## PPP1R3A protein phosphatase 1, regulatory subunit 3A in Equus caballus

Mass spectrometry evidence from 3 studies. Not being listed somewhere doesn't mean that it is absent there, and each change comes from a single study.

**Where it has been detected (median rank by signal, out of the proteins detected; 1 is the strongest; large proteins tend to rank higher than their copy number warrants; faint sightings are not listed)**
right ventricle — #440 of 4600 (1 study)
right atrium — #680 of 3900 (2 studies, 430 to 930)
left ventricle — #720 of 3600 (2 studies, 450 to 1000)
left atrium — #980 of 3100 (3 studies, 450 to 1100)